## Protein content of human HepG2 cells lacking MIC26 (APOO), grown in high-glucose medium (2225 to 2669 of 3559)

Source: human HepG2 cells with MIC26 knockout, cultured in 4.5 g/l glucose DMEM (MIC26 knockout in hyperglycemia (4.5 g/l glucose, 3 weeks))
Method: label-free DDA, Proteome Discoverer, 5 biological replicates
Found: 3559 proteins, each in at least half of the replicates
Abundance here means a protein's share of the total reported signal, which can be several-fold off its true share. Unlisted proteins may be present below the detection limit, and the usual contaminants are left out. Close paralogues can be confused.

FNDC3B: 19 ppm; MBNL2: 19 ppm; GTF3C1: 19 ppm; TMEM41B: 19 ppm; OCLN: 18 ppm; XPO5: 18 ppm; VPS18: 18 ppm; PFDN1: 18 ppm; SEPHS2: 18 ppm; TFIP11: 18 ppm; LZIC: 18 ppm; GMPPA: 18 ppm; DCAF1: 18 ppm; DERA: 18 ppm; NACA4P: 18 ppm; SUPT4H1: 18 ppm; ASS1: 18 ppm; NT5DC2: 18 ppm; MACF1: 18 ppm; SMC6: 18 ppm; RIMOC1: 18 ppm; MRM3: 18 ppm; CSTF2T: 18 ppm; GMPPB: 18 ppm.
GOLGA2: 18 ppm; PMM2: 18 ppm; IMP3: 18 ppm; PDS5B: 18 ppm; GOSR2: 18 ppm; EXOSC2: 18 ppm; TRIM47: 18 ppm; KLC1: 18 ppm; OS9: 18 ppm; UBIAD1: 18 ppm; GLRX: 18 ppm; PPP2R5D: 18 ppm; ALG2: 17 ppm; CMTR1: 17 ppm; ANKHD1: 17 ppm; HSPA4L: 17 ppm; FRG1: 17 ppm; IDE: 17 ppm; BMS1: 17 ppm; BPHL: 17 ppm; ARHGEF2: 17 ppm; TNS3: 17 ppm; CNNM3: 17 ppm; DMD: 17 ppm.
HTATSF1: 17 ppm; UBAP2L: 17 ppm; PARD3: 17 ppm; CMAS: 17 ppm; DIS3: 17 ppm; MICOS13: 17 ppm; PARN: 17 ppm; RFC4: 17 ppm; NDUFA6: 17 ppm; RBM33: 17 ppm; PLD3: 17 ppm; ELAC2: 17 ppm; CBX1: 17 ppm; DLG1: 17 ppm; ASF1A: 17 ppm; FMR1: 17 ppm; TRABD: 17 ppm; LYRM7: 17 ppm; SMARCA5: 17 ppm; CCDC51: 17 ppm; NKRF: 17 ppm; MIPEP: 17 ppm; GAS2: 17 ppm; AP2M1: 17 ppm.
NDUFA4: 17 ppm; GPKOW: 17 ppm; SNAP29: 17 ppm; CPSF3: 17 ppm; GSTT1: 16 ppm; PPAT: 16 ppm; SMS: 16 ppm; TARS2: 16 ppm; PDCD10: 16 ppm; NOC2L: 16 ppm; NIF3L1: 16 ppm; FMO5: 16 ppm; NTPCR: 16 ppm; CLIP1: 16 ppm; ARMT1: 16 ppm; FAM8A1: 16 ppm; BCCIP: 16 ppm; HKDC1: 16 ppm; APLP2: 16 ppm; TMEM33: 16 ppm; C11orf54: 16 ppm; ARPC5L: 16 ppm; NCBP3: 16 ppm; DTD1: 16 ppm.
NTMT1: 16 ppm; EVA1A: 16 ppm; NDUFAF4: 16 ppm; ARL6IP5: 16 ppm; MACROD1: 16 ppm; OPLAH: 16 ppm; ZC3HAV1L: 16 ppm; EIF2B1: 16 ppm; RPAP3: 15 ppm; MTOR: 15 ppm; THOC6: 15 ppm; MAP2K4: 15 ppm; ANAPC1: 15 ppm; SIGMAR1: 15 ppm; ARSB: 15 ppm; GINS3: 15 ppm; JMJD6: 15 ppm; SLC2A1: 15 ppm; CEP43: 15 ppm; SLU7: 15 ppm; RCOR1: 15 ppm; DNM1L: 15 ppm; CTDP1: 15 ppm; SORT1: 15 ppm.
NAA15: 15 ppm; AP2A1: 15 ppm; TAP1: 15 ppm; CSTF1: 15 ppm; P3H1: 15 ppm; PKN2: 15 ppm; HSD17B8: 15 ppm; GPATCH1: 15 ppm; NME1: 15 ppm; COIL: 15 ppm; PTPA: 15 ppm; PATL1: 15 ppm; TSG101: 15 ppm; MRPL22: 15 ppm; TPX2: 15 ppm; RBMS1: 15 ppm; LYPLAL1: 15 ppm; ZGPAT: 15 ppm; TBC1D5: 15 ppm; SEL1L: 15 ppm; NAA10: 15 ppm; SLC19A3: 15 ppm; DIDO1: 15 ppm; UTP3: 15 ppm.
PPP6R2: 15 ppm; WDR12: 15 ppm; FOXK1: 15 ppm; ACAD11: 15 ppm; SUGP2: 15 ppm; AP1G1: 15 ppm; FAM120A: 14 ppm; ANXA3: 14 ppm; HSPG2: 14 ppm; ETFDH: 14 ppm; UTP15: 14 ppm; COG3: 14 ppm; SDE2: 14 ppm; RBX1: 14 ppm; MTA1: 14 ppm; NIBAN2: 14 ppm; MCU: 14 ppm; STRN3: 14 ppm; THBS1: 14 ppm; ABHD12: 14 ppm; JAG1: 14 ppm; DHX8: 14 ppm; RFC3: 14 ppm; MFN2: 14 ppm.
RETREG3: 14 ppm; EDC3: 14 ppm; PPP1CC: 14 ppm; SPOUT1: 14 ppm; STX4: 14 ppm; SCML2: 14 ppm; SPTLC1: 14 ppm; ZMYM2: 14 ppm; KHDRBS3: 14 ppm; ATP2B2: 14 ppm; PGP: 14 ppm; ACBD5: 14 ppm; TBCB: 14 ppm; ENAH: 14 ppm; ATAD1: 14 ppm; GCHFR: 14 ppm; NAE1: 14 ppm; SEC11C: 14 ppm; DHX33: 14 ppm; NUP62: 14 ppm; CRELD2: 14 ppm; DNPH1: 14 ppm; PLBD2: 14 ppm; ATP6V1D: 14 ppm.
TUBA1C: 14 ppm; NKAP: 14 ppm; ISCA2: 14 ppm; RPL34: 14 ppm; CLPB: 14 ppm; RNF20: 14 ppm; AIP: 14 ppm; TOP2A: 14 ppm; EIF2B5: 14 ppm; PRPH: 14 ppm; NDUFB7: 13 ppm; SKP1: 13 ppm; SMIM1: 13 ppm; UBL4A: 13 ppm; PPHLN1: 13 ppm; MIA2: 13 ppm; H6PD: 13 ppm; GGA2: 13 ppm; YIPF3: 13 ppm; AGTRAP: 13 ppm; GCAT: 13 ppm; SELENOI: 13 ppm; HMGB3: 13 ppm; PPP2CB: 13 ppm.
ACTR5: 13 ppm; CNOT1: 13 ppm; RPA3: 13 ppm; TRIB3: 13 ppm; MRPL20: 13 ppm; ACTBL2: 13 ppm; ATP6V1H: 13 ppm; OSTF1: 13 ppm; GAPVD1: 13 ppm; IWS1: 13 ppm; VTI1A: 13 ppm; BAZ1B: 13 ppm; SPRYD4: 13 ppm; STK4: 13 ppm; MBOAT7: 13 ppm; CBX8: 13 ppm; YTHDF3: 13 ppm; CASP3: 13 ppm; YRDC: 13 ppm; NIT2: 13 ppm; PPP1R10: 13 ppm; TAF6: 13 ppm; DNAJC7: 13 ppm; CUL3: 13 ppm.
SHFL: 13 ppm; POLR1A: 13 ppm; STRN: 13 ppm; NSUN5: 13 ppm; EPCAM: 13 ppm; PPP5C: 13 ppm; RMND1: 13 ppm; RBM27: 13 ppm; AGA: 13 ppm; AAK1: 13 ppm; SFXN4: 13 ppm; GYG1: 13 ppm; AHCTF1: 13 ppm; PRKAA1: 13 ppm; THYN1: 13 ppm; RTCA: 13 ppm; RANBP9: 13 ppm; WDR77: 13 ppm; MAFF: 13 ppm; TOR1AIP2: 13 ppm; CASC3: 13 ppm; UCK2: 13 ppm; XPNPEP1: 13 ppm; UFSP2: 13 ppm.
DERL2: 13 ppm; SLC4A7: 13 ppm; SEH1L: 13 ppm; DDX28: 13 ppm; SCAMP2: 12 ppm; TMEM205: 12 ppm; MEAF6: 12 ppm; RBP2: 12 ppm; TRIP13: 12 ppm; POLR3A: 12 ppm; DDAH2: 12 ppm; HIGD2A: 12 ppm; MTFP1: 12 ppm; GFER: 12 ppm; UQCC2: 12 ppm; NOL10: 12 ppm; SIN3A: 12 ppm; GPALPP1: 12 ppm; CAP2: 12 ppm; Q6ZSR9 (Uncharacterized protein FLJ45252): 12 ppm; OSBP: 12 ppm; NELFCD: 12 ppm; EPHB4: 12 ppm; MAL2: 12 ppm.
GPX2: 12 ppm; UBE2O: 12 ppm; FTO: 12 ppm; STUB1: 12 ppm; RHOC: 12 ppm; TPD52: 12 ppm; OSBPL8: 12 ppm; TRMT1: 12 ppm; SNX27: 12 ppm; SLC20A2: 12 ppm; TRIM24: 12 ppm; SPNS1: 12 ppm; NAGA: 12 ppm; EIF2AK2: 12 ppm; RBM19: 12 ppm; IPO4: 12 ppm; BACC1: 12 ppm; MIEN1: 12 ppm; SLC25A24: 12 ppm; MOCOS: 12 ppm; BPNT2: 12 ppm; VPS11: 12 ppm; DCTPP1: 12 ppm; PREP: 12 ppm.
RAB3GAP2: 12 ppm; ANXA2: 12 ppm; VAC14: 12 ppm; GEMIN5: 12 ppm; WDR46: 12 ppm; TP53I3: 12 ppm; PAXBP1: 11 ppm; CCDC6: 11 ppm; SERPINA5: 11 ppm; CPQ: 11 ppm; GNL1: 11 ppm; TOLLIP: 11 ppm; SLC2A2: 11 ppm; DDC: 11 ppm; METAP2: 11 ppm; WDFY1: 11 ppm; RANBP10: 11 ppm; TMT1B: 11 ppm; MRPL47: 11 ppm; MED17: 11 ppm; PDLIM3: 11 ppm; NOSIP: 11 ppm; RAP2B: 11 ppm; AGFG2: 11 ppm.
BTN2A1: 11 ppm; SLC35E1: 11 ppm; TMEM59: 11 ppm; NDRG3: 11 ppm; YBX3: 11 ppm; ZC3HC1: 11 ppm; GOLGA3: 11 ppm; MYO18A: 11 ppm; EHD4: 11 ppm; SBDS: 11 ppm; LAS1L: 11 ppm; GPS1: 11 ppm; YIPF5: 11 ppm; DNMT3A: 11 ppm; PHF23: 11 ppm; LANCL1: 11 ppm; CWC22: 11 ppm; ELOB: 11 ppm; NOP10: 11 ppm; DSTN: 11 ppm; SLC25A12: 11 ppm; MRPL9: 11 ppm; POLB: 11 ppm; LSM8: 11 ppm.
AMT: 11 ppm; GSTZ1: 11 ppm; POGLUT3: 11 ppm; ADSS2: 11 ppm; TTC1: 11 ppm; PCM1: 11 ppm; BOLA3: 11 ppm; DHRS7: 11 ppm; WDR11: 11 ppm; ARL6IP4: 11 ppm; ORC2: 11 ppm; PPP6C: 11 ppm; LLPH: 11 ppm; MID1IP1: 11 ppm; MVP: 11 ppm; CETN2: 11 ppm; AACS: 11 ppm; GNAI3: 11 ppm; PTPRK: 11 ppm; ENDOG: 10 ppm; DERL1: 10 ppm; RUSF1: 10 ppm; STBD1: 10 ppm; TCEA3: 10 ppm.
DYNC1LI2: 10 ppm; RBM5: 10 ppm; NOL9: 10 ppm; LIN28B: 10 ppm; ATG9A: 10 ppm; EIF1B: 10 ppm; ENO2: 10 ppm; METTL1: 10 ppm; SLC7A2: 10 ppm; PPP4R2: 10 ppm; NDUFS4: 10 ppm; UXS1: 10 ppm; AGPAT5: 10 ppm; SCAMP1: 10 ppm; ABLIM1: 10 ppm; HS2ST1: 10 ppm; MDC1: 10 ppm; NGDN: 10 ppm; IPO9: 10 ppm; WDR48: 10 ppm; SLC33A1: 10 ppm; GIPC1: 10 ppm; GFM2: 10 ppm; RBM7: 10 ppm.
COG7: 10 ppm; CPS1: 10 ppm; CDKN2AIPNL: 10 ppm; SLC12A9: 10 ppm; MRPS25: 10 ppm; UBXN1: 10 ppm; NUBPL: 10 ppm; SCAF8: 10 ppm; LSM5: 9.9 ppm; SDF2: 9.9 ppm; ZC3H7A: 9.9 ppm; KRR1: 9.9 ppm; METAP1: 9.9 ppm; LARP4B: 9.9 ppm; AKAP8L: 9.8 ppm; NOMO1: 9.8 ppm; PMVK: 9.8 ppm; GBF1: 9.8 ppm; SORBS3: 9.8 ppm; ATP13A1: 9.8 ppm; EPHA2: 9.8 ppm; ELF1: 9.8 ppm; ADAM10: 9.7 ppm; LUC7L: 9.7 ppm.
NMNAT1: 9.7 ppm; TMEM177: 9.7 ppm; PTP4A1: 9.6 ppm; KANK1: 9.6 ppm; C2: 9.6 ppm; LPGAT1: 9.6 ppm; COPG2: 9.6 ppm; PAAF1: 9.5 ppm; SLC4A1AP: 9.5 ppm; RGN: 9.5 ppm; DNAAF5: 9.5 ppm; ARFIP1: 9.5 ppm; ABCC1: 9.5 ppm.